# Triticum aestivum LOC123147902, T-complex protein 1 subunit gamma

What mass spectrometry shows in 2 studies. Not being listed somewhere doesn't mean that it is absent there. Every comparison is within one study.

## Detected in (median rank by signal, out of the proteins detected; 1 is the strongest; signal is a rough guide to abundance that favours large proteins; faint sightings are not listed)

* root [no. 100 of 6100 (1 study)]
* leaf [no. 250 of 4100 (1 study)]

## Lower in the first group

* leaves of hydroponically grown wheat seedlings (cultivar Leningradskaya 6); drought (20% PEG-6000, 8 days) vs control: 1.6x (n=3)